Pro-Pro

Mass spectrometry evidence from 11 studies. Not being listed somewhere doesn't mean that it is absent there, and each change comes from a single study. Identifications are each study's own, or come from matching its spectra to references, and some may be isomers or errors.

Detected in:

- urine (Homo sapiens); 2 studies
- head (Drosophila melanogaster); 1 study
- cultured cells (Eggerthella lenta); 1 study
- cultured cells (Fusobacterium nucleatum); 1 study
- jejunum lumen (Homo sapiens); 1 study
- feces (Homo sapiens); 1 study
- A549 cells (Homo sapiens); 1 study
- A549 cells (Homo sapiens with Rickettsia parkeri); 1 study
- cecal contents (Mus musculus); 1 study
- cecal contents (Mus musculus with Eggerthella lenta); 1 study
- large intestine contents (Mus musculus); 1 study
- large intestine contents (Mus musculus with Eggerthella lenta); 1 study
- small intestine contents (Mus musculus); 1 study
- small intestine contents (Mus musculus with Eggerthella lenta); 1 study
- heart (Mus musculus); 1 study
- cerebral cortex (Mus musculus); 1 study
- CD4+ T cells (Mus musculus); 1 study

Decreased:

- feces of infants and young children; age 2 months vs birth: 3.8-fold (n=40)
- feces of infants and young children; age 6 months vs birth: 4.3-fold (n=40)
- feces of infants and young children; age 24 months vs birth: 7-fold (n=40)